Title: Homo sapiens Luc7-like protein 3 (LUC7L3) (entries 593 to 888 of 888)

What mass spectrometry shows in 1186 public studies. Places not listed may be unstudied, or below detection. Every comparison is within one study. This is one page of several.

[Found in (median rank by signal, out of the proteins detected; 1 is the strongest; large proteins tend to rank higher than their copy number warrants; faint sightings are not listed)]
adrenal gland	#2800 of 6900 (2 studies, 2000 to 3700)
HK-2 cells	#2300 of 4600 (2 studies, 2100 to 2600)
induced regulatory T cells	#2000 of 3500 (1 study)
intestinal organoid monolayers (Homo sapiens with microbial community)	#2700 of 6300 (1 study)
exocrine pancreas	#2600 of 5800 (2 studies)
stratum corneum	#2000 of 3500 (1 study)
BLM cells	#3000 of 7700 (1 study)
colon mucosa	#2100 of 3700 (4 studies, 1800 to 2500)
fibroblasts (Homo sapiens with Murine respirovirus)	#3000 of 7300 (1 study)
lung microvascular endothelial cells	#2300 of 4600 (1 study)
induced hepatocytes	#2700 of 5900 (1 study)
LGG275 astrocytoma cells	#2600 of 5300 (1 study)
ECRF24 cells	#2000 of 3300 (1 study)
trophoblast stem cells	#2500 of 5200 (2 studies, 1900 to 3100)
intrahepatic cholangiocarcinoma cell lines	#1800 of 2700 (1 study)
colorectal adenoma	#2500 of 5200 (2 studies, 1800 to 3300)
olfactory neuroepithelial cells	#1900 of 2900 (1 study)
RPTEC/TERT1 cells	#2100 of 3300 (2 studies, 1500 to 2600)
nasal epithelium ALI culture	#2300 of 4300 (1 study)
Tig120 fibroblasts	#2100 of 3500 (1 study)
MCF7-TR cells	#2000 of 3100 (1 study)
143B cells	#2400 of 4500 (1 study)
high-grade glioma	#2100 of 3500 (2 studies, 1000 to 3200)
pancreatic islets	#2700 of 5800 (2 studies, 2700 to 2800)
exocrine pancreas parenchyma	#2800 of 5900 (1 study)
organotypic epidermis	#2900 of 6700 (1 study)
nasal epithelium ALI culture (Homo sapiens with Severe acute respiratory syndrome coronavirus 2)	#2400 of 4300 (1 study)
premotor cortex	#2200 of 3700 (1 study)
luminal progenitor cells	#2800 of 5800 (1 study)
honeycomb cyst airway	#2200 of 3500 (1 study)
CaOV3 cells	#2600 of 5000 (1 study)
trophectoderm stem cells	#2000 of 3000 (1 study)
bone marrow mesenchymal stromal cells	#2600 of 4800 (2 studies, 2400 to 2700)
osteosarcoma cells	#3100 of 7100 (1 study)
cerebellum	#2300 of 3800 (3 studies, 1900 to 2400)
iPSC-derived midbrain dopaminergic neurons	#3100 of 6800 (2 studies, 2700 to 3400)
iPSC-derived microglia	#3100 of 6700 (2 studies, 2800 to 3300)
cytotrophoblast progenitor cells	#2000 of 2900 (1 study)
coronary artery smooth muscle cells	#2300 of 3600 (2 studies, 2200 to 2300)
iPSC-derived dopaminergic neurons	#3500 of 8800 (1 study)
liver	#2600 of 4800 (14 studies, middle half 2300 to 3000)
bronchial epithelial cells (Homo sapiens with Severe acute respiratory syndrome-related coronavirus)	#2800 of 5400 (1 study)
pelvis	#2800 of 5400 (1 study)
brainstem organoids	#2100 of 3000 (1 study)
HGEK-16 gingival keratinocytes	#2100 of 3100 (1 study)
NCI-H2030 cells	#2900 of 5600 (2 studies, 1600 to 4100)
skin-derived mast cells	#2400 of 4100 (1 study)
mature monocyte-derived dendritic cells (Homo sapiens with human herpesvirus 2)	#2400 of 3800 (1 study)
monocyte-derived macrophages	#2900 of 5700 (6 studies, 1900 to 3800)
left ventricle	#3200 of 6700 (2 studies, 2200 to 4200)
OVSAHO cells	#2700 of 5000 (1 study)
bronchial epithelial cells (Homo sapiens with Severe acute respiratory syndrome coronavirus 2)	#2800 of 5400 (1 study)
kidney	#2400 of 3900 (3 studies, 1400 to 3100)
spleen	#2200 of 3200 (1 study)
prefrontal cortex	#3700 of 8500 (1 study)
3D bone model	#2300 of 3300 (1 study)
olfactory mucosa	#2300 of 3300 (1 study)
blood neutrophils	#2700 of 4400 (4 studies, 1700 to 3100)
bile duct	#2700 of 4600 (1 study)
bladder cancer cell lines	#2800 of 4900 (1 study)
HCC1937 cells	#2600 of 4100 (1 study)
iPSC-derived macrophages	#3400 of 7200 (2 studies, 3200 to 3600)
Huh7 cells (Homo sapiens with MERS coronavirus)	#3300 of 6900 (1 study)
AGS cells	#2900 of 5300 (3 studies, 1500 to 3500)
intracellular in epithelial cells (Pseudomonas aeruginosa with Homo sapiens)	#2600 of 4200 (1 study)
pancreatic stroma	#3000 of 5300 (1 study)
giant cell tumor of bone cells	#3500 of 7000 (1 study)
skin	#3000 of 5000 (4 studies, 1900 to 3600)
mammary xenograft tumor (Homo sapiens with Mus musculus)	#3900 of 8100 (1 study)
soleus muscle	#3300 of 5800 (1 study)
skeletal muscle	#3200 of 5100 (1 study)
entorhinal cortex	#3200 of 4800 (1 study)
bone marrow mesenchymal stem cells	#3400 of 5500 (2 studies, 2200 to 4600)
dentate gyrus	#3200 of 4900 (1 study)
cancer-associated fibroblasts	#3800 of 6700 (2 studies, 3100 to 4400)
pelvis bone marrow	#3400 of 5500 (1 study)
stem cell-derived islets	#3200 of 4700 (1 study)
MFM223 and MDA-MB-231 cells	#4000 of 6900 (1 study)
CA1 region of hippocampus	#3500 of 5300 (1 study)
LPS141 cells	#3900 of 6600 (1 study)
right atrium	#3500 of 5200 (1 study)
SK-MEL-2 cells	#4000 of 6600 (1 study)
osteoblasts	#4200 of 7100 (1 study)
mesangial cells	#4700 of 6800 (1 study)
thoracic aorta	#4800 of 6800 (1 study)

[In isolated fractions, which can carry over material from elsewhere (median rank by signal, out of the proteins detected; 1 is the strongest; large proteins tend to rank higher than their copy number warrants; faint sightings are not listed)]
HEK293 cells, exported nanoparticle-condensate complexes	#71 of 2500 (1 study)
KU812 cells, RNA-binding proteome	#72 of 1400 (1 study)
BEAS-2B cells, nucleus	#220 of 3600 (1 study)
Huh7 cells, nucleus	#340 of 4200 (1 study)
HEK293 cells, Sarkosyl-soluble fraction	#340 of 3300 (1 study)
HEK293F cells, nucleus	#430 of 5100 (1 study)
RPE1 cells, DNA-protein cross-links	#280 of 2200 (1 study)
T128 cells, cell surface	#320 of 2800 (1 study)
fibroblasts, nucleus (Homo sapiens with Murine respirovirus)	#570 of 6600 (1 study)
SH-SY5Y cells, cell surface	#350 of 2300 (1 study)
HD-MB03 cells, nucleus	#340 of 2200 (1 study)
fibroblasts, nucleus	#610 of 6600 (1 study)
RPE1 cells, chromatin	#510 of 4600 (1 study)
Jurkat cells, nucleus	#340 of 1900 (1 study)
U2OS cells, SDS-insoluble fraction	#260 of 1000 (1 study)
HF-TERT fibroblasts, cell surface (Homo sapiens with human cytomegalovirus)	#350 of 1700 (1 study)
naive pluripotent stem cells, chromatin	#650 of 5600 (1 study)
HEK293 cells, nucleoplasm	#540 of 3700 (2 studies, 460 to 620)
HEK293 cells, nucleus	#320 of 1200 (1 study)
REH cells, nucleus	#370 of 1400 (1 study)
HEK293T cells, microsomes	#810 of 6400 (1 study)
HAP1 cells, nucleus	#520 of 2400 (1 study)
HEK293 cells, chromatin	#700 of 4500 (1 study)
NGP cells, plasma membrane	#790 of 5500 (1 study)
K562 cells, NP-40-soluble fraction	#840 of 5400 (1 study)
HCT116 cells, nucleus	#640 of 3100 (4 studies, 360 to 850)
KBM-7 cells, chromatin	#670 of 3200 (1 study)
U2OS cells, nucleus	#670 of 3100 (1 study)
KE-37 cells, centrosomes	#700 of 3000 (1 study)
Huh7 cells, cytoplasm	#990 of 5700 (1 study)
PC-3 cells, membranes	#940 of 4600 (1 study)
MM.1S cells, cell surface	#770 of 2900 (1 study)
AMO-1 cells, cell surface	#830 of 3400 (1 study)
SU-DHL-5 cells, chromatin	#850 of 3400 (1 study)
MDA-MB-231 cells, nucleus	#1000 of 4600 (1 study)
rhabdomyosarcoma cells, membranes	#1100 of 4500 (1 study)
LAPC-4 cells, extracellular vesicles	#1200 of 5600 (1 study)
BLaER1 cells, chromatin	#1100 of 4800 (1 study)
plasma cells, cell surface	#980 of 3500 (1 study)
HCT116 cells, cytoplasm	#960 of 3200 (1 study)
pancreatic cancer cell lines, culture medium	#1100 of 4100 (1 study)
HEK293F cells, microsomes	#1000 of 3500 (1 study)
engineered vascular tissue, ECM-enriched extract (guanidine)	#1600 of 7800 (1 study)
colorectal cancer cell lines, culture medium	#1200 of 4100 (1 study)
IMR-90 cells, insoluble fraction	#1800 of 7300 (1 study)
HEK293 cells, mitochondria	#1900 of 7000 (2 studies, 1800 to 2000)

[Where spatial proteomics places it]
nucleus	U2OS cells, NCI-H1568 cells, NCI-H1975 cells, NCI-H2009 cells, NCI-H727 cells, HEK293 cells, THP-1 cells, CFBE41o- cells
nucleosol	HCC827 cells, MCF7 cells, NCI-H322 cells

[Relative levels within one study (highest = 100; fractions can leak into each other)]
HCC1937 cells 100, MDA-MB-453 cells 59, HCC1599 cells 43, HCC2157 cells 42, down to BT-549 cells 15
embryoid bodies 100, induced pluripotent stem cells 89, foreskin fibroblasts 52
embryonic stem cells 100, embryoid bodies 87, foreskin fibroblasts 53
SUP-B15 cells cell surface 100, BV-173 cells cell surface 91, REH cells cell surface 77, SEM cells cell surface 71, down to TOM-1 cells cell surface 31
induced pluripotent stem cells 100, HUVEC 43, iPSC-derived endothelial cells 41
stromal vascular fraction 100, white adipose tissue 48
HEK293T cells 100, HCT116 cells 73, U2OS cells 48, RPE1 cells 43
K562 cells 100, Jurkat cells 82, SK-MEL-2 cells 76, MCF7 cells 76, down to NCI-H2030 cells 44
MIA PaCa-2 cells 100, HPAC cells 67, SW1990 cells 55, AsPC-1 cells 53, down to Panc 10.05 cells 37
GIN8 cells 100, GIN28 cells 93, GIN31 cells 90, astrocytes 38
PANC-1 cells 100, PANC-1 and stellate cell co-culture 76
fractions of neural stem cells: nucleus 100, whole 27, cytosol 15
fractions of HEK293T cells: whole 100, microsomes 49, REEP5-positive ER membrane vesicles 27
fractions of HEK293T cells: whole 100, microsomes 45, SEC61b-positive ER membrane vesicles 44
fractions of MDA-MB-231 cells: small extracellular vesicles 100, large extracellular vesicles 76, blebbisomes 50, motile vesicles 24

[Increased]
human A549 cells; influenza A virus infection (18 h) vs mock: 1.6x (n=3)
primary human brain astrocytes cultured from healthy cortical tissue; SARS-CoV-2 infection vs mock: 1.4x (n=3)
primary human brain astrocytes cultured from healthy cortical tissue; HIV-1 and SARS-CoV-2 co-infection vs mock: 1.6x (n=3)
surgically resected breast tissue from patients with triple-negative breast cancer; triple-negative breast tumor vs matched adjacent non-tumor tissue: 2.2x (n=9)
brain microvessels isolated from post-mortem human cortex; development group (neonates and infants) vs children and adults: 1.6x (n=10)
detergent-insoluble fraction of dorsolateral prefrontal cortex from human post-mortem brain; Alzheimer's disease vs healthy control: 1.6x (n=12)
microdissected parenchymal regions of pancreas from pancreatic ductal adenocarcinoma patients; neoplastic parenchyma vs histologically healthy acinar parenchyma: 1.9x (n=9)
laser-microdissected epithelial cells from human fallopian tube lesions and high-grade serous carcinoma; invasive carcinoma vs FOXJ1-negative epithelium: 1.6x (n=6)
human HAP1 cells; USP18 knockout vs wild type, both treated with IFN: 1.7x (n=3)
human HAP1 cells; IFNα2a vs untreated, in USP18 knockout: 1.8x (n=3)
differentiated human HepaRG hepatocyte-like cells; high-dose deoxynivalenol vs DMSO vehicle: 1.5x (n=4)
human HFFF-TERT fibroblasts, cell-surface glycoprotein enrichment; vaccinia virus infection (18 h) vs mock: 1.7x (n=2)
secreted proteins in serum-free conditioned medium of human HS-5 bone marrow stromal cells; LYN knockout vs wild type: quantified only in LYN KO (n=3)
human induced pluripotent stem cells 201B7 vs human dermal fibroblasts HDF1388 in culture; iPSC 201B7 vs parental dermal fibroblasts: 2.1x (n=3)
liver tissue from patients with hepatocellular carcinoma; hepatocellular carcinoma tumor vs adjacent non-tumor tissue: 2.6x (n=124)
formalin-fixed paraffin-embedded liver tissue from patients with hepatocellular carcinoma; lymphocyte-rich hepatocellular carcinoma vs adjacent normal tissue: 1.6x (n=13)
human MCF-7 breast cancer cells FACS-sorted from 3D spheroids; co-culture with neural progenitor cells vs spheroids alone: 1.4x (n=4)
extracellular vesicles secreted by human MOLM-14 acute myeloid leukemia cells; 100 nM crenolanib vs DMSO control: 1.5x (n=3)
extracellular vesicles secreted by human MOLM-14 acute myeloid leukemia cells; 10 nM crenolanib plus 50 nM HPI-1 vs DMSO control: 1.4x (n=3)
human NCI-H2030 lung cancer cells; CDS2 knockout vs control sgRNA: 1.7x (n=4)
formalin-fixed paraffin-embedded pancreas tissue from people; acinar cell carcinoma vs normal: 1.6x (n=9)
formalin-fixed paraffin-embedded pancreas tissue from people; pancreatoblastoma vs normal: 2.1x (n=9)
human PaTu-8902 pancreatic cancer cells; 5 uM brequinar (7 days) vs DMSO: 1.6x (n=3)
human induced pluripotent stem cell-derived retinal pigment epithelium monolayers; 12 h after enzymatic dissociation vs undissociated monolayer: 1.3x (n=3)
full-thickness skin biopsies from leg wounds of healthy older adults; 2 days after wounding vs 1 day after wounding: 1.4x (n=14)
human SK-MEL-2 melanoma cells; CDS2 knockout vs control sgRNA: 1.8x (n=4)
human SW620 colorectal cancer cells; oxaliplatin vs untreated, both with scramble siRNA: 2.1x (n=3)
human SW620 colorectal cancer cells; oxaliplatin vs untreated, both with OGT knockdown: 2x (n=3)
culture supernatant of human THP-1 cells; TNF plus cycloheximide (24 h) vs before treatment: 2.7x (n=4)

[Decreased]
10-week cortical organoids differentiated from human induced pluripotent stem cells vs human induced pluripotent stem cells (UCLiOO017-A-1 line); cortical organoids (IDMA medium) vs undifferentiated iPSCs: 3.1x (n=3)
10-week cortical organoids differentiated from human induced pluripotent stem cells vs human induced pluripotent stem cells (UCLiOO017-A-1 line); cortical organoids (BrainPhys medium) vs undifferentiated iPSCs: 5.3x (n=3)
normal human dermal fibroblasts cultured in vitro; conversion into adipocyte-like cells vs non-converted fibroblasts: 2.1x (n=6)
human HCT116 colorectal cancer cells; CSC-enriched spheroids in serum-free 3D culture vs adherent parental cells in serum-containing medium: 1.9x (n=3)
urea-soluble insoluble fraction of human HEK293 cells transfected with huntingtin exon 1 constructs; Httex1 72Q-GFP vs GFP alone: 1.6x (n=3)
human HEK293T cells; POMGNT1 knockout vs wild type: 1.7x (n=5)
lysosomes purified from human HEK293T cells; LYSET knockout vs wild type: 1.8x (n=3)
human induced pluripotent stem cells undergoing hepatogenic differentiation; day 12 of hepatogenic differentiation vs day 0 undifferentiated: 2x (n=4)
human induced pluripotent stem cells undergoing hepatogenic differentiation; day 12 of HC3X differentiation vs day 0 undifferentiated: 2.8x (n=4)
human induced pluripotent stem cells undergoing hepatogenic differentiation; day 20 of HC3X differentiation vs day 0 undifferentiated: 3.4x (n=4)
human HMC3 microglial cells; Torin2 (24 h) vs DMSO: 1.9x (n=3)
human HT29 colorectal cancer cells; PHD2 and GSTP1 double knockout vs control: 1.5x (n=3)
NP-40-insoluble fraction of human IMR90 lung fibroblasts; replicative senescent vs proliferative, both ATP-supplemented: 1.5x (n=4)
human IMR90 lung fibroblasts; replicative senescence vs proliferative cells: 1.6x (n=4)
H9 human embryonic stem cells differentiating into induced neurons by NGN2 induction; day 8 vs day 0 of neuronal differentiation: 1.4x (n=2)
H9 human embryonic stem cells differentiating into induced neurons by NGN2 induction; day 10 vs day 0 of neuronal differentiation: 1.4x (n=2)
human iPSC-derived NGN2-induced glial-free excitatory neurons (igNeurons) differentiated from iPSCs; 9 days of differentiation vs undifferentiated iPSCs: 1.8x (n=3)
human iPSC-derived NGN2-induced glial-free excitatory neurons (igNeurons) differentiated from iPSCs; day 40 neurons vs undifferentiated iPSCs: 2.6x (n=3)
human iPSC-derived cells carrying doxycycline-inducible NGN2, cultured feeder-free; day 7 of neuronal induction vs undifferentiated iPSCs: 1.5x (n=3)
human iPSC-derived cells carrying doxycycline-inducible NGN2, cultured feeder-free; day 14 of neuronal induction vs undifferentiated iPSCs: 1.6x (n=3)
human iPSC-derived cardiomyocytes; day 60 vs day 5 of maturation, cTnC D65A mutant: 3.9x (n=3)
human iPSC-derived endothelial cells vs human induced pluripotent stem cells; iPSC-derived endothelial cells (day 21) vs undifferentiated iPSCs: 2.3x (n=3)
human KOLF2.1J iPSCs differentiated into neurons in culture; day 14 of neuronal differentiation vs undifferentiated iPSCs: 1.5x (n=5)
human KOLF2.1J iPSCs differentiated into neurons in culture; day 21 of neuronal differentiation vs undifferentiated iPSCs: 1.7x (n=5)
human KOLF2.1J iPSCs differentiated into neurons in culture; day 28 of neuronal differentiation vs undifferentiated iPSCs: 1.5x (n=5)
human Ff-I01 iPSCs differentiated into hepatocyte-like cells in 2D culture; day 13 of differentiation vs day 0 iPSCs: 1.7x (n=3)
human Ff-I01 iPSCs differentiated into hepatocyte-like cells in 2D culture; day 17 of differentiation vs day 0 iPSCs: 2.3x (n=2)
human Ff-I01 iPSCs differentiated into hepatocyte-like cells in 2D culture; day 21 of differentiation vs day 0 iPSCs: 2.6x (n=3)
lysosomes isolated by Lyso-IP from human K562 CRISPRi cells (total lysosomal extract); MYLIP knockdown vs non-targeting control: 1.4x (n=3)
lysosomes isolated by Lyso-IP from human K562 CRISPRi cells (total lysosomal extract); ATP6V1E1 knockdown vs non-targeting control: 2.5x (n=3)
immortalized human KM155C25 skeletal muscle satellite cells; differentiation day 4 (96 h) vs proliferating myoblasts (day -1): 1.4x (n=3)
human MDA-MB-231 breast cancer cells; palbociclib (7 days) vs DMSO, in serum-containing medium: 2.1x (n=2)
human MDA-MB-231 breast cancer cells; palbociclib (7 days) vs DMSO, serum-free medium for the last 24 h: 1.6x (n=3)
WHO grade I meningioma tumour tissue from patients; formalin-fixed paraffin-embedded vs fresh frozen preservation: 1.7x (n=8)
pancreatic cells differentiated in vitro from human embryonic stem cell line HUES8; day 59 duct-like organoids vs day 13 pancreatic progenitors: 1.3x (n=3)
human ReNcell neural stem cells differentiated into neurons; day 8 vs day 0 of neuronal induction, 2D culture: 1.8x (n=2)
human ReNcell neural stem cells differentiated into neurons; day 18 vs day 0 of neuronal induction, 2D culture: 1.9x (n=2)
human ReNcell neural stem cells differentiated into neurons; day 3 vs day 0 of neuronal induction, 3D culture: 1.3x (n=2)
human ReNcell neural stem cells differentiated into neurons; day 8 vs day 0 of neuronal induction, 3D culture: 1.5x (n=2)
human ReNcell neural stem cells differentiated into neurons; day 18 vs day 0 of neuronal induction, 3D culture: 1.6x (n=2)
human SH-SY5Y neuroblastoma cells; retinoic acid in 10% FBS for 6 days vs undifferentiated: 2.1x (n=3)
human SH-SY5Y neuroblastoma cells; retinoic acid then retinoic acid plus TPA in 10% FBS for 6 days vs undifferentiated: 1.8x (n=3)
human SH-SY5Y neuroblastoma cells; retinoic acid in 3% FBS for 6 days vs undifferentiated: 1.5x (n=3)
human SH-SY5Y neuroblastoma cells; retinoic acid then retinoic acid plus TPA in 3% FBS for 6 days vs undifferentiated: 1.5x (n=3)
tissue-engineered human veins; reconditioning with whole blood vs decellularized: 1.8x (n=15)
human WI-38 fibroblast cells; aging vs control: 1.8x

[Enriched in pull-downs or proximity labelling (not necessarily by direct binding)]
anti-His pull-downs from human A549 lung carcinoma cells transfected with GFP-His-tagged constructs; NCAP-GFP-His pull-down vs GFP-His alone, both after 100 µM arsenite for 1 h: quantified only in NCAP, arsenite (n=3)
co-immunoprecipitations from human A549-ACE2 cells; anti-SND1 pull-down vs IgG, uninfected cells: 3.8x (n=2)
immunoprecipitates from human chronic lymphocytic leukemia cells vs immunoprecipitates from human B-cell lysates; TCL1A antibody pull-down vs IgG isotype control: 4.1x (n=3)
streptavidin pull-downs of biotinylated proteins from fixed human cultured cells; 45S rRNA FISH+ labeling vs control: quantified only in 45S rRNA FISH+ (n=3)
anti-FLAG pull-downs from human DU145 cells; SpCas9-Flag pull-down vs negative control pull-down: 4.3x (n=3)
lncRNA RAP-MS pull-downs from human foreskin fibroblasts lytically infected with HCMV Toledo; RNA1.2 sense probe vs antisense probe: quantified only in RNA1.2 sense (n=2)
lncRNA RAP-MS pull-downs from human foreskin fibroblasts lytically infected with HCMV Toledo; RNA4.9 sense probe vs antisense probe: quantified only in RNA4.9 sense (n=2)
nuclear extracts of human FU-UR-1 renal cell carcinoma cells; anti-ASPSCR1 IP vs control IgG IP: 2.3x (n=2)
UV-crosslinked human HCT116 cells, RNA-crosslinked proteins released by targeted RNase H digestion; RNase H digestion of 28S rRNA vs no RNase H: 2.3x (n=5)
anti-DDX5 immunoprecipitates from human HCT116 cells; DDX5 IP vs IgG IP, mock-infected: quantified only in Mock DDX5 (n=2)
anti-DDX5 immunoprecipitates from human HCT116 cells; DDX5 IP vs IgG IP, SINV-infected: quantified only in SINV DDX5 (n=3)
streptavidin pull-downs of biotinylated proteins from human HEK293 Flp-In T-REx cells expressing FLAG-TurboID constructs; full-length RNPS1-TurboID vs NLS-TurboID control: 4.2x (n=4)
streptavidin pull-downs of biotinylated proteins from human HEK293 Flp-In T-REx cells expressing Myc-UltraID constructs; full-length RNPS1-UltraID vs NLS-UltraID control: quantified only in RNPS1 full-length (n=4)
pull-downs with recombinant AMP-Rlig1 from lysates of human HEK293 Rlig1-knockout cells vs pull-downs with beads alone from lysates of human HEK293 Rlig1-knockout cells; AMP-Rlig1 pull-down vs bead control, unstressed cells: 6.1x (n=3)
pull-downs with recombinant AMP-Rlig1 from lysates of human HEK293 Rlig1-knockout cells vs pull-downs with beads alone from lysates of human HEK293 Rlig1-knockout cells; AMP-Rlig1 pull-down vs bead control, menadione-treated cells: 7.2x (n=3)
pull-downs with recombinant K57A-Rlig1 from lysates of human HEK293 Rlig1-knockout cells vs pull-downs with beads alone from lysates of human HEK293 Rlig1-knockout cells; K57A-Rlig1 pull-down vs bead control, menadione-treated cells: 3x (n=3)
human HEK293T cells, nucleus proximity-labeling samples; BmTyr with Cu labeling vs untransfected: 10x (n=3)
anti-GFP co-IPs from human HEK293T cells expressing eGFP-tagged proteins; wild-type eGFP-FUS co-IP vs FLAG-eGFP control co-IP: quantified only in WT FUS (n=3)
anti-GFP co-IPs from human HEK293T cells expressing eGFP-tagged proteins; P525L eGFP-FUS co-IP vs FLAG-eGFP control co-IP: quantified only in P525L FUS (n=3)
StrepII pull-downs from human HEK293T cells; StrepII-GIGYF2 pull-down with RNase A vs mock transfection beads: 8.7x (n=3)
anti-GFP chromatin pull-downs from human HEK293T cells with doxycycline-induced GFP-tagged protein; ZBTB7A-GFP pull-down vs GFP alone: quantified only in ZBTB7A-GFP (n=2)
streptavidin pull-downs of APEX2-biotinylated proteins from human HEK293T cells; lysosomal APEX2 (LAMP1) vs cytosolic APEX2 (NES): 2.6x (n=3)
streptavidin pull-downs of biotinylated proteins from live human HEK293T cells expressing APEX2 constructs; APEX2-lamin A fusion vs free APEX2: 2.8x (n=4)
GFP-Trap pull-downs from human hTERT-RPE1 cells stably expressing GFP-WDFY2 vs GFP-Trap pull-downs from human hTERT-RPE1 cells stably expressing GFP; GFP-WDFY2 pull-down vs GFP alone: quantified only in GFP-WDFY2 (n=3)
streptavidin bead pull-downs from lysate of human INA-6 myeloma cells; probe BG135 pull-down vs control beads: 25x (n=3)
immunoprecipitates from iPSC-derived human neural stem cells (day 15); PRPF6 pull-down vs no-antibody control: quantified only in PRPF6 IP (n=4)
anti-GFP pull-downs from human MDA-MB-231 cells expressing SRSF7-GFP vs anti-GFP pull-downs from human MDA-MB-231 cells expressing GFP; SRSF7-GFP pull-down vs GFP alone, both with DMSO-free untreated cells: 6.7x (n=4)
RIME pull-downs from human OCI-Ly7 lymphoma cells; anti-PCGF6 pull-down vs rabbit IgG, DMSO-treated cells: 2.1x (n=4)
immunoprecipitates from oocyte-like cells differentiated from human H9 embryonic stem cells with BMP4 and BOLL overexpression; anti-BOLL pull-down vs IgG control pull-down: 8.9x (n=2)
streptavidin pull-downs of biotinylated proteins from human RPE1 cells stably expressing mCherry-p62; miniTurbo-mCherry-p62 proximity labelling vs mCherry-p62 without miniTurbo: 2.4x (n=4)
nucleic acid affinity pull-downs from lysates of human THP-1 cells; poly(I:C) vs poly(C): 5.6x (n=4)
pull-downs from nuclear and chromatin lysates of human THP-1 cells; CDK11 pull-down vs rabbit IgG, DMSO-treated cells: 12x (n=3)
pull-downs from nuclear and chromatin lysates of human THP-1 cells; CDK11 pull-down vs rabbit IgG, OTS964-treated cells: 8.6x (n=3)
streptavidin pull-downs from human U2OS cells expressing myc-BirA* constructs; myc-BirA*-TLE1 proximity labelling vs myc-BirA* alone: quantified only in TLE1 bait (n=2)
streptavidin pull-downs from human U2OS Flp-In T-REx cells expressing TurboID fusions, induced with tetracycline for 24 h; TurboID-Δ133p53α pull-down vs TurboID alone: quantified only in Δ133p53α (n=3)

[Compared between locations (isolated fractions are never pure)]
Homo sapiens; embryonal carcinoma cells vs foreskin fibroblasts: 1.8x higher (n=3)
Homo sapiens culture medium; CAF secretome vs colorectal cancer cell secretome: 1.4x lower (n=9)
Homo sapiens; cancer-associated fibroblasts vs cancer cell lines: 2x lower (n=3)
Homo sapiens CD4+ T cells; nucleus vs cytosol, resting cells: 2.6x higher (n=3)
cortical brain tissue of healthy adult humans; isolated cerebral vessels vs bulk cortical tissue: 2.7x higher (n=4)
Homo sapiens cultured cells; nucleus vs cytoplasm in mock-infected cells: 19x higher (n=4)
Homo sapiens; fibroblasts vs embryonic stem cells: 1.9x lower (n=3)
Homo sapiens; fibroblasts vs iPSCs: 1.6x lower (n=3)
Homo sapiens; foreskin fibroblasts vs H9 embryonic stem cells: 1.7x lower (n=3)
Homo sapiens; foreskin fibroblasts vs HS980 embryonic stem cells: 1.8x lower (n=3)
Homo sapiens HEK293F cells; nuclear fraction vs cytoplasmic fraction: 9x higher (n=4)
human HEK293T cells expressing cleavable epitope-tagged REEP5; microsomes vs cell lysate: 2x lower (n=3)
human HEK293T cells expressing cleavable epitope-tagged SEC61b; microsomes vs cell lysate: 2.2x lower (n=3)
Homo sapiens; Huh-7 Lunet hepatoma cells vs HEK293 cells: 1.6x lower (n=4)
Homo sapiens; HUVECs vs iPSCs: 2.1x lower (n=3)
Homo sapiens iPSC-derived cortical neurons; neurites vs somata, wild-type ZNF804A: 2.2x lower (n=5)
sorted cells of the IDH1-mutant astrocytoma-derived line LGG275 after growth factor withdrawal; CD44-negative GLAST-negative oligodendrocyte-like cells vs CD44-positive GLAST-positive astrocyte-like cells: 1.9x higher (n=3)
Homo sapiens; MCF-7 vs HEK293 cells: 2x lower (n=3)
extracellular vesicles from human MDA-MB-231 breast cancer cells; MoVes vs small EVs: 4x lower (n=3)
human neural stem cells; nucleus vs whole cell input: 3.7x higher (n=4)
human neural stem cells; nucleus vs cytosol: 6.4x higher (n=4)
Homo sapiens; whole adipose tissue vs stromal vascular fraction: 1.9x lower (n=7)

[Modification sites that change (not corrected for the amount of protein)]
S110 phosphorylation (O95232): human HaCaT cells; 10% serum (10 min) vs untreated: 22x higher (n=4)
S116 phosphorylation (O95232): human ML-1 cells; 10% serum (10 min) vs untreated: 2.6x higher (n=4)
S116 phosphorylation (O95232): human PANC-1 pancreatic carcinoma cells; vvDD-IL2 vaccinia virus infection vs mock: 1.4x higher (n=4)
S333 phosphorylation (O95232): human pluripotent stem cells differentiating into cerebral organoids; 8 days vs 0 min of differentiation: 1.8x lower (n=4)
S407 phosphorylation (O95232): human PANC-1 pancreatic carcinoma cells; vvDD-IL2 vaccinia virus infection vs mock: 2.1x higher (n=4)
S410 phosphorylation (O95232): human MIA PaCa-2 pancreatic cancer cells; MRTX1257 (24 h) vs DMSO: 1.5x higher (n=4)
S410 phosphorylation (O95232): human PANC-1 pancreatic carcinoma cells; vvDD-IL2 vaccinia virus infection vs mock: 1.3x higher (n=4)
S425 phosphorylation (O95232): mononuclear cells from acute myeloid leukemia patient blood, snap-frozen; overnight delay vs direct processing, both snap-frozen: 2.3x lower (n=2)
S425 phosphorylation (O95232): human OVCAR5 ovarian cancer cells; cisplatin for 24 h vs untreated, V5-CT45 cells: 1.9x higher (n=4)
S431 phosphorylation (O95232): human PANC-1 pancreatic carcinoma cells; vvDD-IL2 vaccinia virus infection vs mock: 1.4x higher (n=4)
T238 phosphorylation (O95232): human skin-derived mast cells cultured from skin; SCF (30 min) vs untreated: quantified only in SCF 30 min (n=3)
T238 phosphorylation (O95232): human skin-derived mast cells cultured from foreskin tissue; SCF (30 min) vs untreated: quantified only in SCF 30 min (n=3)
T238 phosphorylation (O95232): human pluripotent stem cells differentiating into cerebral organoids; 4 days vs 0 min of differentiation: 1.5x higher (n=4)
T238 phosphorylation (O95232): human pluripotent stem cells differentiating into cerebral organoids; 8 days vs 0 min of differentiation: 1.5x higher (n=4)
T429 phosphorylation (O95232): mononuclear cells from acute myeloid leukemia patient blood, snap-frozen; overnight delay vs direct processing, both snap-frozen: quantified only in overnight, snap-frozen (n=2)
T429 phosphorylation (O95232): human PANC-1 pancreatic carcinoma cells; vvDD-IL2 vaccinia virus infection vs mock: 3.1x higher (n=4)